EMC8, ER membrane protein complex subunit 8 in Homo sapiens (entries 1 to 206 of 618)

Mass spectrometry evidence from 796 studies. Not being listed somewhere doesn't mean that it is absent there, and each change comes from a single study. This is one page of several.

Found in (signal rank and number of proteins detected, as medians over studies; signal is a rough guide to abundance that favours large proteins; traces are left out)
  DKFZ-BT40 cells | #1200 of 5600 (1 study)
  VL-17A cells | #1300 of 6100 (1 study)
  EBC-1 cells | #1400 of 7100 (1 study)
  HEL cells | #1300 of 5500 (1 study)
  cholangiocytes | #1500 of 7500 (1 study)
  induced hepatocytes | #1300 of 5900 (1 study)
  OV231 cells | #1500 of 7200 (1 study)
  neurons | #1400 of 5800 (1 study)
  DKFZ-BT66 cells | #1400 of 5700 (1 study)
  double-positive cells | #1400 of 5800 (1 study)
  telencephalic organoids | #1500 of 5900 (1 study)
  LGG275 astrocytoma cells | #1500 of 5300 (1 study)
  Huh7 cells (Homo sapiens with MERS coronavirus) | #1700 of 6900 (1 study)
  NCI-H23 cells | #1600 of 6100 (2 studies, 1400 to 1800)
  SNU-C5 cells (Homo sapiens with Escherichia coli) | #2000 of 9100 (1 study)
  prostate cancer cells | #1900 of 8400 (2 studies, 1600 to 2200)
  SF188 cells | #1100 of 2800 (1 study)
  1321N1 cells | #2200 of 11000 (1 study)
  pheochromocytoma cells | #1300 of 3600 (1 study)
  microglia | #1900 of 7200 (1 study)
  blood outgrowth endothelial cells | #2000 of 8300 (1 study)
  A431 cells | #2000 of 7900 (3 studies, 1700 to 2800)
  NUGC-4 cells | #1100 of 2300 (1 study)
  astrocytes (Homo sapiens with Human immunodeficiency virus 1 with Severe acute respiratory syndrome coronavirus 2) | #1700 of 5600 (1 study)
  SNU-C5 cells | #2000 of 8000 (1 study)
  astrocytes (Homo sapiens with Severe acute respiratory syndrome coronavirus 2) | #1700 of 5600 (1 study)
  placental villi | #1300 of 3200 (1 study)
  proximal tubular epithelial cells | #1800 of 6400 (1 study)
  differentiated neural progenitor cells | #1800 of 5900 (1 study)
  SU.86.86 cells | #2000 of 7900 (1 study)
  AC16 cells (Homo sapiens with Severe acute respiratory syndrome coronavirus 2) | #1500 of 4400 (1 study)
  Hep3B2.1-7 cells | #1900 of 6600 (1 study)
  kidney endothelial cells | #2100 of 8500 (1 study)
  293T cells (Homo sapiens with Severe acute respiratory syndrome coronavirus 2) | #2000 of 7600 (1 study)
  DU145 cells | #1800 of 6200 (2 studies, 1600 to 2100)
  Merkel cell carcinoma xenograft tumor (Homo sapiens with Mus musculus) | #2400 of 11000 (1 study)
  blastocyst | #1800 of 5800 (1 study)
  trophoblast stem cells | #1700 of 5200 (2 studies, 1600 to 1800)
  K029A cells | #1900 of 6600 (1 study)
  HFFF2 cells (Homo sapiens with Human betaherpesvirus 5) | #2000 of 6800 (1 study)
  liver endothelial cells | #2200 of 8400 (1 study)
  glioblastoma primary cells | #1400 of 3200 (1 study)
  MEL202 R625G-DEG cells | #2200 of 7900 (1 study)
  CD4+ T cells | #2100 of 7700 (1 study)
  KM12SM cells | #2000 of 6700 (1 study)
  U-87 MG cells | #2100 of 7400 (3 studies, 1600 to 3600)
  HCT-15 cells | #1900 of 5900 (2 studies, 1700 to 2000)
  OPM-2 cells | #2200 of 8100 (1 study)
  placental villi (Homo sapiens with Zika virus) | #1400 of 3200 (1 study)
  HT-1080 cells | #2300 of 8200 (3 studies, 2200 to 2400)
  MCF7 and T47D cells | #2200 of 7400 (1 study)
  naive pluripotent stem cells | #1600 of 4300 (1 study)
  bone marrow stromal stem cells | #1500 of 3700 (1 study)
  lung endothelial cells | #2300 of 8500 (1 study)
  HK-2 cells | #1700 of 4600 (2 studies)
  placenta barrier model | #2100 of 7000 (1 study)
  LN-18 cells | #1200 of 2300 (1 study)
  2-cell embryo | #2000 of 6100 (1 study)
  brain endothelial cells | #2300 of 8500 (1 study)
  skin organoid epidermis | #2100 of 7100 (1 study)
  MCF-7 cells | #2000 of 6400 (20 studies, middle half 1600 to 2300)
  Calu-3 cells | #2200 of 7400 (2 studies, 1700 to 2700)
  amniotic fluid cells | #1300 of 2700 (1 study)
  OVCAR-3 cells | #2400 of 8700 (2 studies, 1800 to 3000)
  cardiac endothelial cells | #2400 of 8400 (1 study)
  embryoid bodies | #2200 of 7200 (1 study)
  astrocytes | #1900 of 5600 (1 study)
  iPSC-derived cardiomyocytes | #2100 of 6200 (5 studies, 1800 to 3000)
  breast tumor | #1800 of 4600 (3 studies, 1600 to 1900)
  colon organoids | #2300 of 7500 (1 study)
  aortic endothelial cells | #2400 of 8600 (1 study)
  iPSC-derived cardiac cells | #2200 of 6800 (1 study)
  Flp-In 293 cells | #2300 of 7700 (1 study)
  neural progenitor cells | #2100 of 6500 (4 studies, 1300 to 3100)
  myocardium | #1400 of 2800 (1 study)
  MKN45 cells | #1300 of 2400 (1 study)
  retinal pigment epithelium | #2200 of 7100 (1 study)
  T24 cells | #2100 of 6100 (2 studies, 680 to 3500)
  iPSC-derived midbrain progenitor cells | #2200 of 6700 (1 study)
  CD8+ CAR-T cells | #2100 of 6400 (1 study)
  endothelial colony forming cells | #2400 of 8300 (1 study)
  KYSE-270 cells | #2400 of 8300 (1 study)
  N/TERT-1 keratinocytes | #2200 of 6900 (1 study)
  LP-1 cells | #2400 of 8100 (1 study)
  BT-20 cells | #2400 of 8100 (1 study)
  luminal progenitor cells | #2100 of 5800 (1 study)
  Huh7 cells (Homo sapiens with Severe acute respiratory syndrome coronavirus 2) | #2100 of 5900 (2 studies, 2000 to 2100)
  PEO1 cells | #2100 of 6300 (1 study)
  MCF10A cells | #2300 of 7200 (5 studies, 1500 to 3500)
  LS1034 cells | #2400 of 7900 (1 study)
  293T cells | #2000 of 5400 (2 studies)
  HAP1 cells | #2300 of 7100 (11 studies, middle half 2100 to 2600)
  monocyte-derived macrophages | #2100 of 5700 (6 studies, 1400 to 2600)
  soleus muscle | #1700 of 3600 (1 study)
  A549 cells (Homo sapiens with Influenza A virus) | #2600 of 8600 (3 studies, 2400 to 3900)
  stratum corneum | #1700 of 3500 (1 study)
  JSQ-3 cells | #1600 of 3300 (1 study)
  EA.hy926 cells | #2500 of 7900 (2 studies, 1900 to 3100)
  HK-2 cells (Homo sapiens with Severe acute respiratory syndrome coronavirus 2) | #1900 of 4300 (1 study)
  epidermal keratinocytes | #1600 of 3400 (2 studies, 1500 to 1800)
  H441 cells | #2500 of 7600 (3 studies, 1800 to 2800)
  temporal cortex | #2100 of 5300 (1 study)
  mesenchymal stem cells | #2200 of 6300 (3 studies, 1900 to 2400)
  jejunal enteroids | #2300 of 6700 (1 study)
  kidney tubules | #2000 of 5000 (1 study)
  AML cells | #2300 of 6300 (2 studies, 2100 to 2400)
  BE(2)-C cells | #2500 of 7400 (1 study)
  skin tumor | #2300 of 6500 (1 study)
  OV81.2 cells | #2400 of 7200 (1 study)
  KMS-34 cells | #2000 of 4700 (1 study)
  22Rv1 cells | #2100 of 5100 (5 studies, 1300 to 3500)
  transplanted colon organoids | #2000 of 4700 (1 study)
  jejunal enterocytes | #2300 of 6200 (1 study)
  PC-3 cells | #2200 of 5800 (10 studies, middle half 1800 to 2400)
  SK-MEL-2 cells | #2400 of 6600 (1 study)
  colorectal tumor | #2900 of 10000 (1 study)
  1411H cells | #1300 of 2100 (1 study)
  SNU-423 cells | #2400 of 6600 (1 study)
  BLM cells | #2600 of 7700 (1 study)
  GSC456 glioblastoma stem cells | #2500 of 7000 (1 study)
  gastric cancer cell lines | #2500 of 7500 (1 study)
  LNCaP cells | #2300 of 6100 (6 studies, 1800 to 3400)
  A-498 cells | #2500 of 7400 (1 study)
  cancer cell lines | #2400 of 6900 (2 studies, 1900 to 3000)
  HEK293 cells | #2400 of 6800 (35 studies, middle half 2200 to 2900)
  IMR-90 cells | #2500 of 7500 (1 study)
  colon goblet cells | #2400 of 6800 (1 study)
  ABC-1 cells | #1700 of 3300 (1 study)
  KM12C cells | #2400 of 6800 (1 study)
  pancreatic islets | #2300 of 5800 (2 studies, 2000 to 2600)
  AC16 cells | #2400 of 6500 (2 studies, 2200 to 2600)
  SK-N-SH cells (Homo sapiens with Severe acute respiratory syndrome coronavirus 2) | #2000 of 4600 (1 study)
  coronary artery endothelial cells | #2100 of 4800 (2 studies, 1500 to 2600)
  lung adenocarcinoma cells | #2500 of 7100 (2 studies, 1700 to 3400)
  HaCaT cells | #2300 of 5800 (5 studies, 880 to 3600)
  iPSC-derived myoblasts | #2300 of 5700 (1 study)
  1BR3-hTERT cells | #2600 of 7400 (1 study)
  NCI-H660 cells | #2900 of 9500 (1 study)
  LPS141 cells | #2500 of 6600 (1 study)
  HaCaT cells (Homo sapiens with Human alphaherpesvirus 1) | #2300 of 5800 (1 study)
  OE33 cells | #2200 of 5500 (1 study)
  HPAF-II cells | #2100 of 4900 (1 study)
  H1299 cells | #2600 of 7500 (2 studies, 2000 to 3300)
  urothelial tumor cells | #1900 of 3700 (1 study)
  CD4+ CAR-T cells | #2200 of 5100 (1 study)
  MDA-MB-468 cells | #2500 of 6700 (3 studies, 2200 to 3500)
  HFFF2 cells | #2500 of 6700 (1 study)
  A549 cells (Homo sapiens with Severe acute respiratory syndrome coronavirus 2) | #2400 of 6000 (2 studies, 2200 to 2600)
  SCC61 cells | #1800 of 3300 (1 study)
  SK-MEL-28 cells | #2600 of 7000 (2 studies, 1800 to 3400)
  THP-1 macrophages | #2200 of 5200 (4 studies, 1600 to 2900)
  Jurkat cells | #2500 of 6500 (11 studies, middle half 2300 to 3100)
  Huh7 cells | #2700 of 7400 (9 studies, middle half 2000 to 3300)
  MRC-5 cells (Homo sapiens with Simian adenovirus Y25 with Severe acute respiratory syndrome coronavirus 2) | #2400 of 5900 (1 study)
  hESC-derived organoids | #2600 of 7200 (1 study)
  HT-29 cells | #2700 of 7500 (5 studies, 1800 to 5300)
  Caki-1 cells | #1800 of 3400 (1 study)
  induced pluripotent stem cells | #2800 of 7800 (11 studies, middle half 2300 to 3100)
  colorectal cancer organoids | #2500 of 6300 (2 studies, 2000 to 3000)
  OECM-1 cells | #2600 of 6700 (1 study)
  HFFF-TERT fibroblasts (Homo sapiens with Human betaherpesvirus 5) | #2600 of 7000 (2 studies, 2500 to 2800)
  interventricular septum | #2300 of 5400 (1 study)
  bone marrow mesenchymal stromal cells | #2200 of 4800 (2 studies, 1200 to 3200)
  MRC-5 cells | #2400 of 5900 (1 study)
  leukemic stem/progenitor cells | #2800 of 7800 (1 study)
  HL-60 cells | #2300 of 5300 (3 studies, 2100 to 3400)
  HepaRG cells | #1500 of 2200 (1 study)
  tumor pericytes | #2400 of 5600 (1 study)
  esophagus | #2400 of 5900 (2 studies, 1600 to 3300)
  T-REx-293 cells | #3000 of 8900 (1 study)
  fibroblasts (Homo sapiens with Human betaherpesvirus 5) | #2600 of 6900 (1 study)
  germinal vesicle oocytes | #2500 of 6000 (1 study)
  143B cells | #2200 of 4500 (1 study)
  keratinocytes | #2000 of 4100 (6 studies, 1300 to 2900)
  NCI-H1975 cells | #2900 of 7900 (1 study)
  medulloblastoma tumor | #2900 of 8300 (1 study)
  exocrine pancreas parenchyma | #2500 of 5900 (1 study)
  iPSC-derived neuronal cells | #2800 of 7600 (1 study)
  Calu-3 cells (Homo sapiens with Severe acute respiratory syndrome coronavirus 2) | #2800 of 7400 (3 studies, 2100 to 3000)
  pancreas | #2600 of 6300 (2 studies, 2400 to 2700)
  stem cell-derived islets | #2200 of 4700 (1 study)
  NBL-S cells | #2000 of 3900 (1 study)
  RD cells | #2900 of 7700 (2 studies, 2100 to 3600)
  RH36 cells | #2100 of 4300 (1 study)
  exocrine pancreas | #2500 of 5800 (2 studies, 1600 to 3400)
  urothelial tumoroids | #2000 of 3800 (1 study)
  SGBS preadipocytes | #1700 of 2600 (1 study)
  HEK293T cells | #2500 of 5700 (33 studies, middle half 2100 to 3000)
  RKO cells | #2700 of 7000 (5 studies, 2000 to 3900)
  articular chondrocytes | #2800 of 7200 (1 study)
  OCI-AML2 cells | #2200 of 4400 (2 studies, 1500 to 2800)
  dentate gyrus | #2300 of 4900 (1 study)
  A549-ACE2 cells (Homo sapiens with Severe acute respiratory syndrome coronavirus 2) | #2500 of 5700 (3 studies, 2500 to 3000)
  U1 cells (Homo sapiens with Human immunodeficiency virus 1) | #2600 of 6400 (1 study)
  Caco-2 cells | #2500 of 5900 (2 studies, 2400 to 2700)
  A549-ACE2 cells | #2500 of 5700 (3 studies, 2500 to 2900)
  mature monocyte-derived dendritic cells (Homo sapiens with human herpesvirus 2) | #2000 of 3800 (1 study)
  JHOC-5 cells | #2700 of 6900 (2 studies, 2600 to 2900)
  HLE-B3 cells | #2200 of 4600 (1 study)
  mobilized peripheral blood CD34+ cells | #3000 of 8300 (1 study)
  SW1990 cells | #2800 of 7000 (1 study)
  pancreatic neuroendocrine neoplasm | #2800 of 7000 (1 study)
  CuFi-5 cells | #2000 of 3700 (1 study)
  H460 cells | #2700 of 6500 (1 study)
  HUVEC-CS cells | #2600 of 5900 (1 study)
  bile duct | #2300 of 4600 (1 study)